gw (Protein Gawky), Drosophila melanogaster [Q8SY33]

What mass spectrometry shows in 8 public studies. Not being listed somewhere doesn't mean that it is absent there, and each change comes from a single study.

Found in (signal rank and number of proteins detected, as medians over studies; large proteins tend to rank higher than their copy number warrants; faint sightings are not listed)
- head — #1700 of 5300 (3 studies, 570 to 2900)
- S2R+ cells — #1900 of 4200 (1 study)
- larva — #2500 of 5100 (2 studies, 2000 to 3100)
- prepupa — #3100 of 6900 (1 study)
- testis — #3300 of 5700 (1 study)

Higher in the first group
- P. entomophila infection (6 h) vs uninfected — dissected guts of adult male Drosophila melanogaster — 1.9-fold (n=5)
- P. entomophila infection (16 h) vs uninfected — dissected guts of adult male Drosophila melanogaster — 3.1-fold (n=5)